Title: bipA Putative GTPase in Yersinia pestis

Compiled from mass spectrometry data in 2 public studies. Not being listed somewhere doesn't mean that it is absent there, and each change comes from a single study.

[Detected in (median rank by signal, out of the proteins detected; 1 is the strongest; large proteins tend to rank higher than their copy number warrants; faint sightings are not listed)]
- cultured cells | no. 140 of 1600 (1 study)
- flea proventriculus (Yersinia pestis with Xenopsylla cheopis) | no. 280 of 1300 (1 study)

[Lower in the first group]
- Yersinia pestis KIM10+ grown in LB broth at 21 °C to mid-exponential phase; hdfR deletion vs wild type, grown at 21 °C: 1.6× (n=5)